Title: Schizosaccharomyces pombe rps7 Small ribosomal subunit protein eS7

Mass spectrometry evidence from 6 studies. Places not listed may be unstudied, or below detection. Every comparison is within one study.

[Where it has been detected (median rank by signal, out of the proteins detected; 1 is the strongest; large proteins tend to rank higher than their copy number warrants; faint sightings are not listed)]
cultured cells	rank 110 of 1800 (4 studies, 28 to 150)

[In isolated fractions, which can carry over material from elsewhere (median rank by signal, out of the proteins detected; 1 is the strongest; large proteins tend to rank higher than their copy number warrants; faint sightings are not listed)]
cultured cells, culture medium	rank 700 of 2800 (1 study)

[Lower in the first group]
Schizosaccharomyces pombe whole-cell lysates; phosphate-free medium for 4 h vs before starvation: 1.4x
Schizosaccharomyces pombe whole-cell lysates; phosphate-free medium for 8 h vs before starvation: 2.1x
Schizosaccharomyces pombe whole-cell lysates; phosphate-free medium for 12 h vs before starvation: 2.7x
Schizosaccharomyces pombe whole-cell lysates; phosphate-free medium for 24 h vs before starvation: 4x